C1QA (Complement C1q subcomponent subunit A), Bos taurus

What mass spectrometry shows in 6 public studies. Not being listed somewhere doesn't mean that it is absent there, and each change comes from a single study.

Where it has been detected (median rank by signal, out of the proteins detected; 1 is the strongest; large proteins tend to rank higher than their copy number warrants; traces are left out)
- blood plasma; #120 of 220 (2 studies, 82 to 160)

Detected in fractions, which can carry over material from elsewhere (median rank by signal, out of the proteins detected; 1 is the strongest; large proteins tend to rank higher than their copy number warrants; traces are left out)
- articular cartilage, culture medium; #100 of 470 (1 study)
- bone, guanidine HCl extract; #180 of 620 (1 study)
- uterine fluid, extracellular vesicles; #470 of 2100 (1 study)

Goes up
- dexamethasone vs none, both with injury plus cytokines, in culture medium of knee articular cartilage explants from 1-2-week-old calves: 1.6x (n=3)

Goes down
- TNFα/IL-6/sIL-6R cytokines vs untreated, in culture medium of knee articular cartilage explants from 1-2-week-old calves: 1.6x (n=3)
- heat inactivation after EV depletion vs no heat inactivation, in small extracellular vesicles isolated by ultracentrifugation from foetal bovine serum: 4.6x (n=3)
- heat inactivation after EV depletion vs heat inactivation before EV depletion, in small extracellular vesicles isolated by ultracentrifugation from foetal bovine serum: 2.1x (n=3)